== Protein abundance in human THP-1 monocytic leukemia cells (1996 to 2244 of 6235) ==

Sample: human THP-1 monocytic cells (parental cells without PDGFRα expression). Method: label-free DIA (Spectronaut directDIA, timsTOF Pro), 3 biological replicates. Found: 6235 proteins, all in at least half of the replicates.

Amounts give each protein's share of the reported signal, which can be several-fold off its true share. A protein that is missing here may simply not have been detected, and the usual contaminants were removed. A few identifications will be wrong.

1996. Monocarboxylate transporter 1 (SLC16A1) | 86 ppm
1997. Ras-related protein Rab-6A (RAB6A) | 86 ppm
1998. Reticulocalbin-1 (RCN1) | 86 ppm
1999. Small ribosomal subunit protein uS9m (MRPS9) | 86 ppm
2000. Phosphoacetylglucosamine mutase (PGM3) | 86 ppm
2001. CTD small phosphatase-like protein 2 (CTDSPL2) | 86 ppm
2002. Protein FAM114A2 (FAM114A2) | 86 ppm
2003. DNA-directed RNA polymerase II subunit RPB1 (POLR2A) | 86 ppm
2004. Serpin B10 (SERPINB10) | 86 ppm
2005. Heat shock factor protein 1 (HSF1) | 85 ppm
2006. Double-strand break repair protein MRE11 (MRE11) | 85 ppm
2007. Synaptobrevin homolog YKT6 (YKT6) | 85 ppm
2008. Transmembrane emp24 domain-containing protein 4 (TMED4) | 85 ppm
2009. Protein LSM12 (LSM12) | 85 ppm
2010. SWI/SNF-related matrix-associated actin-dependent regulator of chromatin subfamily A member 4 (SMARCA4) | 85 ppm
2011. Torsin-4A (TOR4A) | 85 ppm
2012. Nucleoporin p54 (NUP54) | 85 ppm
2013. STE20/SPS1-related proline-alanine-rich protein kinase (STK39) | 85 ppm
2014. RNA helicase aquarius (AQR) | 85 ppm
2015. CD166 antigen (ALCAM) | 85 ppm
2016. Mitochondrial import receptor subunit TOM34 (TOMM34) | 85 ppm
2017. Elongator complex protein 3 (ELP3) | 85 ppm
2018. Glycine amidinotransferase, mitochondrial (GATM) | 85 ppm
2019. High affinity cationic amino acid transporter 1 (SLC7A1) | 85 ppm
2020. Engulfment and cell motility protein 1 (ELMO1) | 85 ppm
2021. Golgi phosphoprotein 3-like (GOLPH3L) | 85 ppm
2022. Telomere-associated protein RIF1 (RIF1) | 85 ppm
2023. Serine/threonine-protein kinase mTOR (MTOR) | 84 ppm
2024. NADH dehydrogenase [ubiquinone] iron-sulfur protein 4, mitochondrial (NDUFS4) | 84 ppm
2025. Small nuclear ribonucleoprotein-associated proteins B and B' (SNRPB) | 84 ppm
2026. Signal peptidase complex subunit 1 (SPCS1) | 84 ppm
2027. Nuclear protein localization protein 4 homolog (NPLOC4) | 84 ppm
2028. Membrane-associated progesterone receptor component 1 (PGRMC1) | 84 ppm
2029. Cell cycle control protein 50A (TMEM30A) | 84 ppm
2030. Serine/threonine-protein phosphatase 4 regulatory subunit 2 (PPP4R2) | 84 ppm
2031. Ribose-phosphate pyrophosphokinase 1 (PRPS1) | 84 ppm
2032. CXXC motif containing zinc binding protein (CZIB) | 84 ppm
2033. Dual specificity mitogen-activated protein kinase kinase 1 (MAP2K1) | 84 ppm
2034. NADH dehydrogenase [ubiquinone] 1 alpha subcomplex subunit 6 (NDUFA6) | 84 ppm
2035. Nucleoporin NUP35 (NUP35) | 84 ppm
2036. Aspartate--tRNA ligase, mitochondrial (DARS2) | 84 ppm
2037. Small ribosomal subunit protein mS29 (DAP3) | 84 ppm
2038. Heterogeneous nuclear ribonucleoprotein H2 (HNRNPH2) | 84 ppm
2039. Large ribosomal subunit protein bL12m (MRPL12) | 84 ppm
2040. Lysophosphatidylcholine acyltransferase 1 (LPCAT1) | 84 ppm
2041. Interferon regulatory factor 5 (IRF5) | 84 ppm
2042. TBC1 domain family member 24 (TBC1D24) | 83 ppm
2043. Antigen peptide transporter 1 (TAP1) | 83 ppm
2044. Protein kinase C alpha type (PRKCA) | 83 ppm
2045. Adenosine 5'-monophosphoramidase HINT2 (HINT2) | 83 ppm
2046. Receptor expression-enhancing protein 5 (REEP5) | 83 ppm
2047. Golgi-associated plant pathogenesis-related protein 1 (GLIPR2) | 83 ppm
2048. Integrator complex subunit 8 (INTS8) | 83 ppm
2049. 55 kDa erythrocyte membrane protein (MPP1) | 83 ppm
2050. Glutamate--cysteine ligase regulatory subunit (GCLM) | 83 ppm
2051. Diphosphoinositol polyphosphate phosphohydrolase 1 (NUDT3) | 83 ppm
2052. Splicing factor 3B subunit 6 (SF3B6) | 83 ppm
2053. MAP kinase-activated protein kinase 3 (MAPKAPK3) | 83 ppm
2054. WASH complex subunit 4 (WASHC4) | 83 ppm
2055. Large ribosomal subunit protein uL14m (MRPL14) | 83 ppm
2056. ADP-ribosylation factor 5 (ARF5) | 83 ppm
2057. MYG1 exonuclease (MYG1) | 83 ppm
2058. Golgi SNAP receptor complex member 1 (GOSR1) | 83 ppm
2059. Pachytene checkpoint protein 2 homolog (TRIP13) | 83 ppm
2060. FAST kinase domain-containing protein 4 (TBRG4) | 83 ppm
2061. DnaJ homolog subfamily A member 3, mitochondrial (DNAJA3) | 83 ppm
2062. Survival motor neuron protein (SMN1) | 82 ppm
2063. Ubiquitin-like modifier-activating enzyme 5 (UBA5) | 82 ppm
2064. SLAIN motif-containing protein 2 (SLAIN2) | 82 ppm
2065. Cytokine-like nuclear factor N-PAC (GLYR1) | 82 ppm
2066. EARP and GARP complex-interacting protein 1 (EIPR1) | 82 ppm
2067. UMP-CMP kinase (CMPK1) | 82 ppm
2068. Cystatin-C (CST3) | 82 ppm
2069. NAD-dependent protein deacetylase sirtuin-2 (SIRT2) | 82 ppm
2070. Ras-related protein Ral-A (RALA) | 82 ppm
2071. Protein KRI1 homolog (KRI1) | 82 ppm
2072. NADH dehydrogenase [ubiquinone] 1 alpha subcomplex subunit 13 (NDUFA13) | 82 ppm
2073. E3 ubiquitin-protein ligase RNF213 (RNF213) | 82 ppm
2074. Transforming acidic coiled-coil-containing protein 3 (TACC3) | 82 ppm
2075. Aldehyde dehydrogenase X, mitochondrial (ALDH1B1) | 82 ppm
2076. 14 kDa phosphohistidine phosphatase (PHPT1) | 81 ppm
2077. G patch domain-containing protein 4 (GPATCH4) | 81 ppm
2078. Nicotinamide phosphoribosyltransferase (NAMPT) | 81 ppm
2079. SURP and G-patch domain-containing protein 2 (SUGP2) | 81 ppm
2080. Transforming acidic coiled-coil-containing protein 1 (TACC1) | 81 ppm
2081. Kelch repeat and BTB domain-containing protein 11 (KBTBD11) | 81 ppm
2082. Methionine--tRNA ligase, cytoplasmic (MARS1) | 81 ppm
2083. Small ribosomal subunit protein mS34 (MRPS34) | 81 ppm
2084. Proteasomal ATPase-associated factor 1 (PAAF1) | 81 ppm
2085. Fragile X messenger ribonucleoprotein 1 (FMR1) | 81 ppm
2086. RNA transcription, translation and transport factor protein (RTRAF) | 81 ppm
2087. GMP reductase 2 (GMPR2) | 81 ppm
2088. Ubiquitin-associated protein 2 (UBAP2) | 81 ppm
2089. DNA-directed RNA polymerase I subunit RPA43 (POLR1F) | 81 ppm
2090. Zinc finger CCCH-type antiviral protein 1-like (ZC3HAV1L) | 80 ppm
2091. 182 kDa tankyrase-1-binding protein (TNKS1BP1) | 80 ppm
2092. Integrin alpha-4 (ITGA4) | 80 ppm
2093. Dedicator of cytokinesis protein 10 (DOCK10) | 80 ppm
2094. Pituitary tumor-transforming gene 1 protein-interacting protein (PTTG1IP) | 80 ppm
2095. Arf-GAP with coiled-coil, ANK repeat and PH domain-containing protein 2 (ACAP2) | 80 ppm
2096. Thioredoxin reductase 2, mitochondrial (TXNRD2) | 80 ppm
2097. Zinc finger protein ZPR1 (ZPR1) | 80 ppm
2098. Probable ATP-dependent RNA helicase DDX60-like (DDX60L) | 80 ppm
2099. Chronophin (PDXP) | 80 ppm
2100. tRNA (guanine(27)-N(2))-dimethyltransferase (TRMT1L) | 80 ppm
2101. Large ribosomal subunit protein uL16m (MRPL16) | 80 ppm
2102. Probable cysteine--tRNA ligase, mitochondrial (CARS2) | 80 ppm
2103. Probable ATP-dependent RNA helicase DDX56 (DDX56) | 80 ppm
2104. Protein CutA (CUTA) | 80 ppm
2105. Phosphoprotein associated with glycosphingolipid-enriched microdomains 1 (PAG1) | 80 ppm
2106. Nuclear pore complex protein Nup153 (NUP153) | 79 ppm
2107. Centromere protein F (CENPF) | 79 ppm
2108. Regulator of microtubule dynamics protein 3 (RMDN3) | 79 ppm
2109. Golgi resident protein GCP60 (ACBD3) | 79 ppm
2110. Ras-related protein Rap-1A (RAP1A) | 79 ppm
2111. AP-3 complex subunit mu-1 (AP3M1) | 79 ppm
2112. COP9 signalosome complex subunit 6 (COPS6) | 79 ppm
2113. Deoxyribonuclease TATDN1 (TATDN1) | 79 ppm
2114. Tether containing UBX domain for GLUT4 (ASPSCR1) | 79 ppm
2115. Cytochrome c oxidase assembly factor 7 (COA7) | 79 ppm
2116. Ras GTPase-activating-like protein IQGAP3 (IQGAP3) | 79 ppm
2117. ATP-dependent RNA helicase DDX3Y (DDX3Y) | 79 ppm
2118. Copper chaperone for superoxide dismutase (CCS) | 79 ppm
2119. NADH-ubiquinone oxidoreductase chain 4 (MT-ND4) | 79 ppm
2120. V-type proton ATPase subunit G 1 (ATP6V1G1) | 79 ppm
2121. Translocation protein SEC62 (SEC62) | 79 ppm
2122. Phosphatidylinositol 4-kinase type 2-alpha (PI4K2A) | 79 ppm
2123. BTB/POZ domain-containing protein KCTD12 (KCTD12) | 79 ppm
2124. Cyclin-G-associated kinase (GAK) | 79 ppm
2125. Nucleoporin SEH1 (SEH1L) | 79 ppm
2126. Kinesin-like protein KIF2C (KIF2C) | 79 ppm
2127. UPF0488 protein C8orf33 (C8orf33) | 78 ppm
2128. Arf-GAP domain and FG repeat-containing protein 1 (AGFG1) | 78 ppm
2129. Ankyrin repeat domain-containing protein 17 (ANKRD17) | 78 ppm
2130. Uncharacterized protein KIAA1143 (KIAA1143) | 78 ppm
2131. Ubiquitin carboxyl-terminal hydrolase 9X (USP9X) | 78 ppm
2132. HEAT repeat-containing protein 3 (HEATR3) | 78 ppm
2133. Tight junction-associated protein 1 (TJAP1) | 78 ppm
2134. U3 small nucleolar RNA-associated protein 15 homolog (UTP15) | 78 ppm
2135. Ubiquitin carboxyl-terminal hydrolase 15 (USP15) | 78 ppm
2136. Protein TMED8 (TMED8) | 78 ppm
2137. Golgi-specific brefeldin A-resistance guanine nucleotide exchange factor 1 (GBF1) | 78 ppm
2138. Pyrroline-5-carboxylate reductase 1, mitochondrial (PYCR1) | 78 ppm
2139. Mitogen-activated protein kinase 3 (MAPK3) | 78 ppm
2140. ADP-dependent glucokinase (ADPGK) | 78 ppm
2141. Histone-arginine methyltransferase CARM1 (CARM1) | 78 ppm
2142. FMR1-interacting protein NUFIP2 (NUFIP2) | 78 ppm
2143. Dual specificity mitogen-activated protein kinase kinase 2 (MAP2K2) | 78 ppm
2144. Mitochondrial Rho GTPase 2 (RHOT2) | 78 ppm
2145. Ubiquitin carboxyl-terminal hydrolase isozyme L3 (UCHL3) | 78 ppm
2146. Cleavage stimulation factor subunit 1 (CSTF1) | 78 ppm
2147. Geranylgeranyl transferase type-2 subunit alpha (RABGGTA) | 78 ppm
2148. CapZ-interacting protein (RCSD1) | 78 ppm
2149. Signal transducer and activator of transcription 2 (STAT2) | 78 ppm
2150. Schlafen family member 11 (SLFN11) | 78 ppm
2151. Endophilin-B1 (SH3GLB1) | 77 ppm
2152. CDGSH iron-sulfur domain-containing protein 2 (CISD2) | 77 ppm
2153. RNA-binding protein 27 (RBM27) | 77 ppm
2154. Eukaryotic translation initiation factor 3 subunit M (EIF3M) | 77 ppm
2155. Dihydrofolate reductase (DHFR) | 77 ppm
2156. Arylsulfatase B (ARSB) | 77 ppm
2157. mRNA-capping enzyme (RNGTT) | 77 ppm
2158. Tubulin gamma-1 chain (TUBG1) | 77 ppm
2159. RNA-binding protein 34 (RBM34) | 77 ppm
2160. Microtubule-associated protein 1B (MAP1B) | 77 ppm
2161. PHD finger protein 10 (PHF10) | 77 ppm
2162. Nucleolar protein 10 (NOL10) | 77 ppm
2163. Protein mono-ADP-ribosyltransferase PARP9 (PARP9) | 77 ppm
2164. Protein phosphatase 1 regulatory subunit 7 (PPP1R7) | 77 ppm
2165. Queuine tRNA-ribosyltransferase catalytic subunit 1 (QTRT1) | 77 ppm
2166. Serpin B6 (SERPINB6) | 77 ppm
2167. Inverted formin-2 (INF2) | 77 ppm
2168. Peroxiredoxin-like 2A (PRXL2A) | 77 ppm
2169. 3-hydroxyisobutyryl-CoA hydrolase, mitochondrial (HIBCH) | 77 ppm
2170. Cytochrome c oxidase assembly protein COX20, mitochondrial (COX20) | 77 ppm
2171. NudC domain-containing protein 2 (NUDCD2) | 77 ppm
2172. Survival of motor neuron-related-splicing factor 30 (SMNDC1) | 77 ppm
2173. Tyrosine--tRNA ligase, mitochondrial (YARS2) | 77 ppm
2174. RNA-binding protein PNO1 (PNO1) | 77 ppm
2175. Amyloid beta A4 precursor protein-binding family B member 1-interacting protein (APBB1IP) | 77 ppm
2176. Diphosphomevalonate decarboxylase (MVD) | 77 ppm
2177. Target of EGR1 protein 1 (TOE1) | 77 ppm
2178. Small ribosomal subunit protein uS15m (MRPS15) | 77 ppm
2179. Peptidyl-prolyl cis-trans isomerase G (PPIG) | 76 ppm
2180. Cleavage and polyadenylation specificity factor subunit 2 (CPSF2) | 76 ppm
2181. STE20-like serine/threonine-protein kinase (SLK) | 76 ppm
2182. Nucleolar complex protein 2 homolog (NOC2L) | 76 ppm
2183. Ubiquitin-conjugating enzyme E2 Z (UBE2Z) | 76 ppm
2184. Fanconi anemia group I protein (FANCI) | 76 ppm
2185. NADH dehydrogenase [ubiquinone] 1 alpha subcomplex assembly factor 3 (NDUFAF3) | 76 ppm
2186. MMS19 nucleotide excision repair protein homolog (MMS19) | 76 ppm
2187. Kanadaptin (SLC4A1AP) | 76 ppm
2188. Transmembrane protein 126A (TMEM126A) | 76 ppm
2189. Arginine/serine-rich coiled-coil protein 2 (RSRC2) | 76 ppm
2190. DnaJ homolog subfamily C member 1 (DNAJC1) | 76 ppm
2191. Translation initiation factor eIF2 assembly protein (CDC123) | 76 ppm
2192. Adhesion G protein-coupled receptor A2 (ADGRA2) | 76 ppm
2193. pre-rRNA 2'-O-ribose RNA methyltransferase FTSJ3 (FTSJ3) | 76 ppm
2194. ADP-ribosylation factor GTPase-activating protein 1 (ARFGAP1) | 76 ppm
2195. Rab11 family-interacting protein 1 (RAB11FIP1) | 76 ppm
2196. Protein disulfide-isomerase A5 (PDIA5) | 76 ppm
2197. Ras-related protein Rab-5A (RAB5A) | 76 ppm
2198. ARF GTPase-activating protein GIT1 (GIT1) | 76 ppm
2199. Poly(A) polymerase alpha (PAPOLA) | 75 ppm
2200. CGG triplet repeat-binding protein 1 (CGGBP1) | 75 ppm
2201. GRB10-interacting GYF protein 2 (GIGYF2) | 75 ppm
2202. YTH domain-containing family protein 3 (YTHDF3) | 75 ppm
2203. Ras-related protein Rab-11B (RAB11B) | 75 ppm
2204. Ribonucleoside-diphosphate reductase subunit M2 (RRM2) | 75 ppm
2205. DNA repair protein XRCC1 (XRCC1) | 75 ppm
2206. LIM and senescent cell antigen-like-containing domain protein 1 (LIMS1) | 75 ppm
2207. Hydroxymethylglutaryl-CoA lyase, mitochondrial (HMGCL) | 75 ppm
2208. AT-rich interactive domain-containing protein 3A (ARID3A) | 75 ppm
2209. Snurportin-1 (SNUPN) | 75 ppm
2210. Putative heat shock protein HSP 90-beta 4 (HSP90AB4P) | 75 ppm
2211. Nuclear pore glycoprotein p62 (NUP62) | 75 ppm
2212. Coatomer subunit epsilon (COPE) | 75 ppm
2213. Small ribosomal subunit protein mS31 (MRPS31) | 75 ppm
2214. Pyridoxal kinase (PDXK) | 75 ppm
2215. THO complex subunit 6 (THOC6) | 75 ppm
2216. 26S proteasome non-ATPase regulatory subunit 5 (PSMD5) | 75 ppm
2217. DNA ligase 3 (LIG3) | 75 ppm
2218. Protein unc-93 homolog B1 (UNC93B1) | 75 ppm
2219. Bromodomain adjacent to zinc finger domain protein 2A (BAZ2A) | 75 ppm
2220. Very low-density lipoprotein receptor (VLDLR) | 75 ppm
2221. Guanidinoacetate N-methyltransferase (GAMT) | 75 ppm
2222. Microtubule-associated protein RP/EB family member 2 (MAPRE2) | 75 ppm
2223. RNA polymerase II subunit A C-terminal domain phosphatase SSU72 (SSU72) | 74 ppm
2224. Nuclear transcription factor Y subunit beta (NFYB) | 74 ppm
2225. Tumor necrosis factor alpha-induced protein 8 (TNFAIP8) | 74 ppm
2226. Importin subunit alpha-5 (KPNA1) | 74 ppm
2227. Ubiquitin-fold modifier-conjugating enzyme 1 (UFC1) | 74 ppm
2228. Gem-associated protein 4 (GEMIN4) | 74 ppm
2229. Large ribosomal subunit protein mL44 (MRPL44) | 74 ppm
2230. Motile sperm domain-containing protein 2 (MOSPD2) | 74 ppm
2231. Wings apart-like protein homolog (WAPL) | 74 ppm
2232. TBC1 domain family member 15 (TBC1D15) | 74 ppm
2233. TraB domain-containing protein (TRABD) | 74 ppm
2234. Bromodomain-containing protein 3 (BRD3) | 74 ppm
2235. GDP-fucose protein O-fucosyltransferase 1 (POFUT1) | 74 ppm
2236. Toll-interacting protein (TOLLIP) | 74 ppm
2237. Serine/threonine-protein kinase 26 (STK26) | 74 ppm
2238. Homer protein homolog 3 (HOMER3) | 74 ppm
2239. Histone RNA hairpin-binding protein (SLBP) | 74 ppm
2240. Pogo transposable element with ZNF domain (POGZ) | 74 ppm
2241. RNA-binding protein 28 (RBM28) | 74 ppm
2242. Large ribosomal subunit protein uL23m (MRPL23) | 74 ppm
2243. Charged multivesicular body protein 5 (CHMP5) | 74 ppm
2244. TGF-beta receptor type-1 (TGFBR1) | 74 ppm